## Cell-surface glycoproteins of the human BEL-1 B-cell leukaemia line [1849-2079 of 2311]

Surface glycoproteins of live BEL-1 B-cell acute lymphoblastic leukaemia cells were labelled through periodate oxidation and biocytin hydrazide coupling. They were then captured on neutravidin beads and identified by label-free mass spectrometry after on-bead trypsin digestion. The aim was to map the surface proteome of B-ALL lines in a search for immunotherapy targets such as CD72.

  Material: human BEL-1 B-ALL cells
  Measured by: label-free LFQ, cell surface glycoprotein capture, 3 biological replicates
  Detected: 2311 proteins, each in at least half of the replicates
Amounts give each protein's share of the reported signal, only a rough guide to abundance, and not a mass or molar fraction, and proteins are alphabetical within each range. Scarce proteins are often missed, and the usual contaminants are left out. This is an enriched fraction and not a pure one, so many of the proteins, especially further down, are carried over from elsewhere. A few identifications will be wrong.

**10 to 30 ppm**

| gene name | accession | annotated in |
| --- | --- | --- |
| ABCD1 | P33897 | peroxisome and mitochondrion |
| ACSL5 | Q9ULC5 | mitochondrion and endoplasmic reticulum |
| ACTR1B | P42025 | cytoplasm and cytoskeleton |
| ADCK5 | Q3MIX3 | membrane |
| ADD1 | P35611 | cytoplasm and cytoskeleton |
| AK6 | Q9Y3D8 | cytoplasm and nucleus |
| ALDH16A1 | Q8IZ83 |  |
| ALG1 | Q9BT22 | endoplasmic reticulum |
| ALG10B/ALG10 | Q5I7T1 | endoplasmic reticulum |
| ANXA1 | P04083 | nucleus and cytoplasm |
| AP1G2 | O75843 | Golgi and cytoplasmic vesicle membrane |
| APEX1 | P27695 | nucleus and nucleolus |
| ARHGAP25 | P42331 |  |
| ARHGEF18 | Q6ZSZ5 | cytoplasm and cytoskeleton |
| ARL6IP4 | Q66PJ3 | nucleus and nucleolus |
| ARMC6 | Q6NXE6 |  |
| ARPC2 | O15144 | cytoplasm and cytoskeleton |
| ATP6V0D1 | P61421 | membrane and lysosome |
| ATRX | P46100 | nucleus and chromosome |
| ATXN2 | Q99700 | cytoplasm |
| B3GAT3 | O94766 | Golgi |
| B4GALT7 | Q9UBV7 | Golgi |
| BCAT1 | P54687 | cytoplasm |
| BCKDHB | P21953 | mitochondrion |
| BRCC3 | P46736 | nucleus and cytoplasm |
| BRD4 | O60885 | nucleus and chromosome |
| BZW1 | Q7L1Q6 |  |
| BZW2 | Q9Y6E2 | cytoplasm |
| CALHM2 | Q9HA72 | cell membrane |
| CAPRIN1 | Q14444 | cytoplasm and cytoplasmic ribonucleoprotein granule |
| CAPZA2 | P47755 |  |
| CBL | P22681 | cytoplasm and cell membrane |
| CCDC28A | Q8IWP9 |  |
| CCNT1 | O60563 | nucleus |
| CD79A | P11912 | cell membrane |
| CHD2 | O14647 | nucleus |
| CHEK1 | O14757 | nucleus and chromosome |
| CHERP | Q8IWX8 | cytoplasm and perinuclear region |
| CHID1 | Q9BWS9 | secreted and lysosome |
| CMSS1 | Q9BQ75 |  |
| CNN2 | Q99439 |  |
| CORO1B | Q9BR76 | cytoplasm and cytoskeleton |
| CR1 | P17927 | membrane |
| DCP1A | Q9NPI6 | cytoplasm and p-body |
| DECR2 | Q9NUI1 | peroxisome |
| DEF6 | Q9H4E7 | cytoplasm and cell membrane |
| DENND3 | A2RUS2 | cytoplasm |
| DGKA | P23743 | cytoplasm and cytosol |
| DGLUCY | Q7Z3D6 | mitochondrion |
| DHRS7 | Q9Y394 | endoplasmic reticulum |
| DIAPH2 | O60879 | cytoplasm and cytosol |
| DNAAF5 | Q86Y56 | cytoplasm and dynein axonemal particle |
| DNAJA3 | Q96EY1 | mitochondrion and cytoplasm |
| DNAJC10 | Q8IXB1 | endoplasmic reticulum |
| DPP7 | Q9UHL4 | lysosome and cytoplasmic vesicle |
| DUSP11 | O75319 | nucleus |
| DYM | Q7RTS9 | cytoplasm and Golgi |
| DYNC1I2 | Q13409 | cytoplasm and cytoskeleton |
| EIF6 | P56537 | cytoplasm and nucleus |
| EMC7 | Q9NPA0 | endoplasmic reticulum |
| ERAL1 | O75616 | mitochondrion |
| ERBIN | Q96RT1 | cell junction and hemidesmosome |
| ERMP1 | Q7Z2K6 | endoplasmic reticulum |
| EXOC6 | Q8TAG9 | cytoplasm and perinuclear region |
| F10 | P00742 | secreted |
| FAM3C | Q92520 | secreted and cytoplasmic vesicle |
| FAR1 | Q8WVX9 | peroxisome |
| FIP1L1 | Q6UN15 | nucleus |
| FMNL1 | O95466 | cytoplasm and cell membrane |
| GATD3 | P0DPI2 | mitochondrion |
| GDI2 | P50395 | cytoplasm and membrane |
| GLA | P06280 | lysosome |
| GMFG | O60234 |  |
| GNL1 | P36915 |  |
| GRK6 | P43250 | membrane |
| GSPT1 | P15170 |  |
| GTF3C1 | Q12789 | nucleus |
| GTPBP10 | A4D1E9 | nucleus and nucleolus |
| HARS2 | P49590 | mitochondrion |
| HDAC3 | O15379 | nucleus and chromosome |
| HDDC2 | Q7Z4H3 |  |
| HSDL2 | Q6YN16 | peroxisome and mitochondrion |
| HSPA13 | P48723 | microsome and endoplasmic reticulum |
| HTT | P42858 | cytoplasm and nucleus |
| ICMT | O60725 | endoplasmic reticulum |
| INIP | Q9NRY2 | nucleus |
| INTS2 | Q9H0H0 | nucleus and cytoplasm |
| KDM3B | Q7LBC6 | nucleus |
| KEAP1 | Q14145 | cytoplasm and nucleus |
| KIF11 | P52732 | cytoplasm and cytoskeleton |
| KIF13B | Q9NQT8 | cytoplasm and cytoskeleton |
| KIF18B | Q86Y91 | nucleus and cytoplasm |
| KMT2A | Q03164 | nucleus |
| KPNA1 | P52294 | cytoplasm and nucleus |
| LAMTOR1 | Q6IAA8 | lysosome and late endosome membrane |
| LCLAT1 | Q6UWP7 | endoplasmic reticulum |
| LDLRAD4 | O15165 | early endosome membrane |
| LENG8 | Q96PV6 |  |
| LILRB2 | Q8N423 | cell membrane |
| LIMD2 | Q9BT23 | cytoplasm and nucleus |
| LPCAT3 | Q6P1A2 | endoplasmic reticulum |
| LRFN2 | Q9ULH4 | membrane and synapse |
| LRRC40 | Q9H9A6 |  |
| MAGED2 | Q9UNF1 |  |
| MAGOHB/MAGOH | Q96A72 | nucleus |
| MAN1A2 | O60476 | Golgi |
| MAP2K5 | Q13163 |  |
| MAPK1 | P28482 | cytoplasm and cytoskeleton |
| MARK2 | Q7KZI7 | cell membrane and cytoplasm |
| MARK3 | P27448 | cell membrane and cell projection |
| MAST3 | O60307 | cytoplasm |
| MFAP3 | P55082 | cell membrane |
| MGAT1 | P26572 | Golgi and cytoplasm |
| MPC2 | O95563 | mitochondrion |
| MRPL10 | Q7Z7H8 | mitochondrion |
| MRPL14 | Q6P1L8 | mitochondrion |
| MRPS10 | P82664 | mitochondrion |
| MRPS11 | P82912 | mitochondrion |
| MRPS2 | Q9Y399 | mitochondrion |
| MRPS23 | Q9Y3D9 | mitochondrion |
| MRPS24 | Q96EL2 | mitochondrion |
| MTOR | P42345 | lysosome and endoplasmic reticulum |
| NBN | O60934 | nucleus and chromosome |
| NDRG3 | Q9UGV2 |  |
| NDUFA2 | O43678 | mitochondrion |
| NDUFB3 | O43676 | mitochondrion |
| NDUFB5 | O43674 | mitochondrion |
| NKAP | Q8N5F7 | nucleus |
| NME2/NME2P1 | P22392 | cytoplasm and cell projection |
| NOL10 | Q9BSC4 | nucleus and nucleolus |
| NOL11 | Q9H8H0 | nucleus and nucleolus |
| NOL6 | Q9H6R4 | nucleus and nucleolus |
| NOM1 | Q5C9Z4 | nucleus and nucleolus |
| NOTCH2 | Q04721 | cell membrane and nucleus |
| NSUN4 | Q96CB9 | mitochondrion |
| NUP62 | P37198 | nucleus and nuclear pore complex |
| NUP88 | Q99567 | nucleus and nuclear pore complex |
| OTULIN | Q96BN8 | cytoplasm |
| P2RY11 | Q96G91 | cell membrane |
| P3H1 | Q32P28 | endoplasmic reticulum and secreted |
| PACS1 | Q6VY07 | Golgi |
| PAK2/PAK3 | Q13177 | cytoplasm and nucleus |
| PIK3R4 | Q99570 | late endosome and cytoplasmic vesicle |
| PIP5K1A | Q99755 | cell membrane and cytoplasm |
| PM20D2 | Q8IYS1 |  |
| POLDIP2 | Q9Y2S7 | mitochondrion and nucleus |
| POLDIP3 | Q9BY77 | nucleus and cytoplasm |
| PPAN | Q9NQ55 | nucleus and nucleolus |
| PPIP5K2 | O43314 | cytoplasm and cytosol |
| PPM1G | O15355 | cytoplasm and membrane |
| PPP4R3B | Q5MIZ7 | cytoplasm and cytoskeleton |
| PRDX4 | Q13162 | cytoplasm and endoplasmic reticulum |
| PRDX5 | P30044 | mitochondrion and cytoplasm |
| PRIM1 | P49642 |  |
| PRKACB | P22694 | cytoplasm and cell membrane |
| PRKCD | Q05655 | cytoplasm and perinuclear region |
| PRORP | O15091 | mitochondrion |
| PRPF38B | Q5VTL8 | nucleus |
| PSMA3 | P25788 | cytoplasm and nucleus |
| PSMB10 | P40306 | cytoplasm and nucleus |
| PSMB8 | P28062 | cytoplasm and nucleus |
| PSMG1 | O95456 | cytoplasm and endoplasmic reticulum |
| PXDN | Q92626 | secreted and extracellular space |
| QRICH1 | Q2TAL8 | nucleus and cytoplasm |
| RAB5A | P20339 | cell membrane and early endosome membrane |
| RAF1 | P04049 | cytoplasm and cell membrane |
| RAVER1 | Q8IY67 | nucleus and cytoplasm |
| RCC1 | P18754 | nucleus and chromosome |
| RELL1 | Q8IUW5 | cell membrane |
| RFT1 | Q96AA3 | endoplasmic reticulum |
| RNPS1 | Q15287 | nucleus and cytoplasm |
| RPS15 | P62841 | cytoplasm |
| RPS19 | P39019 | cytoplasm and nucleus |
| RPS29 | P62273 | cytoplasm and cytosol |
| RPTOR | Q8N122 | lysosome and cytoplasm |
| RRAGC/RRAGD | Q9HB90 | cytoplasm and nucleus |
| RRAS2 | P62070 | cell membrane and Golgi |
| RTCA | O00442 | nucleus and nucleoplasm |
| RTN4RL2 | Q86UN3 | cell membrane and membrane raft |
| RUFY1 | Q96T51 | early endosome membrane |
| SDF2 | Q99470 | secreted |
| SDF4 | Q9BRK5 | Golgi and cytoplasm |
| SDR39U1 | Q9NRG7 |  |
| SEC61B | P60468 | endoplasmic reticulum |
| SENP1 | Q9P0U3 | nucleus and cytoplasm |
| SEPTIN6 | Q14141 | cytoplasm and cytoskeleton |
| SERINC1 | Q9NRX5 | endoplasmic reticulum |
| SKP2 | Q13309 | cytoplasm and nucleus |
| SLC35E1 | Q96K37 | membrane |
| SLC43A2 | Q8N370 | cell membrane and basolateral cell membrane |
| SLC9A7 | Q96T83 | Golgi and recycling endosome membrane |
| SMC5 | Q8IY18 | nucleus and chromosome |
| SNRNP40 | Q96DI7 | nucleus |
| SNRPE | P62304 | cytoplasm and cytosol |
| SNRPG/SNRPGP15 | P62308 | cytoplasm and cytosol |
| SNX6 | Q9UNH7 | early endosome and early endosome membrane |
| STAG2 | Q8N3U4 | nucleus and chromosome |
| STAT6 | P42226 | cytoplasm and nucleus |
| STIM1 | Q13586 | cell membrane and endoplasmic reticulum |
| STK10 | O94804 | cell membrane |
| STK38 | Q15208 | nucleus and cytoplasm |
| STK39 | Q9UEW8 | cytoplasm and nucleus |
| SUCLG2 | Q96I99 | mitochondrion |
| TAF1/TAF1L | P21675 | nucleus |
| TBC1D1 | Q86TI0 | nucleus |
| TBL2 | Q9Y4P3 |  |
| TBXAS1 | P24557 | endoplasmic reticulum |
| TGS1 | Q96RS0 | cytoplasm and nucleus |
| TMED2 | Q15363 | cytoplasmic vesicle membrane and cytoplasmic vesicle |
| TMEM209 | Q96SK2 | membrane and nucleus |
| TMX3 | Q96JJ7 | endoplasmic reticulum |
| TONSL | Q96HA7 | nucleus and chromosome |
| TPI1 | P60174 | cytoplasm |
| TPX2 | Q9ULW0 | nucleus and cytoplasm |
| TRAFD1 | O14545 |  |
| TRMT1L | Q7Z2T5 | nucleus and nucleolus |
| U2AF2 | P26368 | nucleus |
| UBE4A | Q14139 | cytoplasm |
| USP14 | P54578 | cytoplasm and cell membrane |
| VAC14 | Q08AM6 | endosome membrane and microsome membrane |
| VAV3 | Q9UKW4 |  |
| WARS1 | P23381 | cytoplasm |
| WDR18 | Q9BV38 | nucleus and nucleolus |
| WDR76 | Q9H967 |  |
| WDR82 | Q6UXN9 | nucleus and chromosome |
| WIZ | O95785 | nucleus |
| YBX1 | P67809 | cytoplasm and nucleus |
| ZFP91 | Q96JP5 | nucleus |
| ZNF143 | P52747 | nucleus |
| ZNF146 | Q15072 | nucleus |
| ZNF280C | Q8ND82 | nucleus |